## Homo sapiens Zinc finger protein 597 (ZNF597)

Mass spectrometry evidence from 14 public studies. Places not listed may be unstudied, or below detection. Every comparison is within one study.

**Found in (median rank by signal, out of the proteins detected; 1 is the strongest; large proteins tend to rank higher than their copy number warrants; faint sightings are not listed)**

* Huh7 cells [no. 4800 of 7400 (1 study)]
* Merkel cell carcinoma xenograft tumor (Homo sapiens with Mus musculus) [no. 7300 of 11000 (1 study)]
* HCT116 cells [no. 7500 of 11000 (1 study)]

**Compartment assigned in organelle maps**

* nucleus [NCI-H1568 cells, NCI-H1975 cells, NCI-H2009 cells]

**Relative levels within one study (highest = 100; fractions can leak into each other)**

* HCC1569 cells 100, MCF7 cells 64, HCC1954 cells 52, SK-BR-3 cells 51, down to HCC1937 cells 32
* BT-20 cells 100, SUM149PT cells 83, HCC38 cells 67, MCF7 cells 66, down to HCC1143 cells 27
* HAL-01 cells 100, LC4-1 cells 92, COG-LL-402h cells 85, Kasumi-9 cells 79, down to MHH-CALL-2 cells 16

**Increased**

* covalent PIN1 inhibitor CL41 vs DMSO — cultured human cells — 1.3x (n=2)

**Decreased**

* Torin2 (24 h) vs DMSO — human HMC3 microglial cells — 1.8x (n=3)

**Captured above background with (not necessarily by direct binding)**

* modified AMANZI A RNA pull-down vs sense control RNA pull-down — RNA pull-downs from nuclear extract of human cultured cells — quantified only in AMANZI A modified (n=3)
* guanidine-extracted ECM-enriched fraction vs tissue lysis buffer soluble fraction — engineered vascular tissues (fibrin-based 3D hydrogels) from primary human aortic smooth muscle cells, deglycosylated — quantified only in GuHCl ECM (n=7)
* EZH2 ProtA-TurboID vs IgG control, after DMSO — human NCI-H69 small cell lung cancer cells — 3.1x (n=3)

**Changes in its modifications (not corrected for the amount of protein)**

* K280 acetylation (Q96LX8): HDAC3 knockout with catalytically inactive HDAC3 vs wild type — human HAP1 cells — 1.6x higher (n=3)
* S326 phosphorylation (Q96LX8): insulin (10 nM, 15 min) vs unstimulated — human SH-SY5Y neuroblastoma cells, serum-starved for 4 h — 2.5x higher (n=5)
* T109 phosphorylation (Q96LX8): vvDD-IL2 vaccinia virus infection vs mock — human PANC-1 pancreatic carcinoma cells — 1.9x lower (n=4)